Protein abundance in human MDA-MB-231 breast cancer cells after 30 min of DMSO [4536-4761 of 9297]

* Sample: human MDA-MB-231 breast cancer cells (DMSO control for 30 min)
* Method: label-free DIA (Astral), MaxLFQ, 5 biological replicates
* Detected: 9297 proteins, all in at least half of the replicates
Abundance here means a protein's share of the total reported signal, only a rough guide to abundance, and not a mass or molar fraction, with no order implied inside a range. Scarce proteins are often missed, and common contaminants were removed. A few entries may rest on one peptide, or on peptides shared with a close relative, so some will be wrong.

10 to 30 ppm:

* ABI2
* ACAD8
* ACADS
* ACP6
* ADAM9
* AKAP17A
* ALDH5A1
* ANAPC4
* ANKRD27
* ANTXR2
* AP4B1
* APBB1IP
* ARFGEF1
* ARFRP1
* ARIH2
* ARL14EP
* ARMCX3
* ARMH3
* ARSB
* ASCC3
* ATM
* ATP6V0A1
* ATP6V0A2
* ATR
* BDH2
* BNIP3L
* BOD1L1
* BPTF
* BRAT1
* BRD8
* BUB1
* C1GALT1
* C1orf50
* CASKIN2
* CCDC134
* CCDC18
* CCDC186
* CCNH
* CDC40
* CDH11
* CDKN1A
* CENPU
* CEP135
* CEP44
* CFAP298
* CFAP36
* CHAC2
* CHCHD1
* CHD1
* CIAO2A
* CKLF
* COL18A1
* CPSF4
* CRABP2
* CRIM1
* CTSH
* CUL7
* DAXX
* DDX28
* DGAT1
* DHTKD1
* DHX38
* DLG5
* DMAP1
* DSN1
* DTX3L
* EMC6
* ERRFI1
* EXTL2
* FANCI
* FARS2
* FBXO3
* FBXO7
* FLYWCH1
* FUCA2
* GCC1
* GCFC2
* GEMIN6
* GOLM2
* GTF3C5
* GTPBP3
* HDDC3
* HFE
* HMGA2
* HSF1
* IQSEC2
* IRAK1
* ITPK1
* IWS1
* JAK1
* KIAA2013
* KLF12
* LRP8
* LYPLAL1
* LYSMD2
* LZTS2
* MAFG
* MAZ
* MBLAC2
* MED11
* MED15
* MED17
* MED30
* MED9
* MELK
* METTL13
* MICAL3
* MICALL2
* MINK1
* MKLN1
* MPDZ
* MRPS12
* MTA1
* MTIF3
* MTR
* NAA16
* NCK2
* NDUFA1
* NDUFAF1
* NEDD1
* NEMP1
* NEXN
* NMNAT1
* NRBF2
* NRF1
* NUP210
* NXT1
* OCLN
* OPA3
* OTUB2
* PAAF1
* PARL
* PATJ
* PDK1
* PDXP
* PEX5
* PFKFB2
* PHF14
* PHLDB2
* PIK3R2
* PJA2
* PLAUR
* PM20D2
* POLR2M
* POP4
* POSTN
* PPP4R3B
* PRAG1
* PROSER2
* PSD3
* Uncharacterized protein FLJ45252 (Q6ZSR9)
* RABAC1
* RABGEF1
* RBFOX2
* RBM15B
* RBM7
* REPIN1
* REXO4
* RILPL1
* RIOX2
* RPS19BP1
* RPUSD2
* SCRN2
* SEC11C
* SEMA3C
* SEMA7A
* SGTB
* SH3BP1
* SH3D19
* SHPK
* SIL1
* SIPA1L3
* SLC16A1
* SLC38A1
* SLC39A14
* SLC7A6OS
* SLC9A7
* SMAD5
* SMYD3
* SNCG
* SNX7
* SPIN1
* STARD9
* STRIP1
* SUGP1
* TAB1
* TAF7
* TBC1D5
* TERF2IP
* THG1L
* TIMELESS
* TMEM222
* TMEM63B
* TNRC6A
* TOM1L1
* TOR4A
* TRAPPC1
* TRAPPC6B
* TRAPPC8
* TRIM38
* TRMT11
* TRNT1
* TRRAP
* TSC2
* TSC22D4
* TTF2
* TTYH3
* TUT7
* TXNDC15
* UBASH3A
* UGCG
* UPF2
* UPF3B
* UTP11
* VPS37A
* XRCC4
* YES1
* YIF1A
* YJU2
* ZDHHC3
* ZFAND1
* ZFAND6
* ZNF22
* ZNF800
* ZNFX1
* ZWINT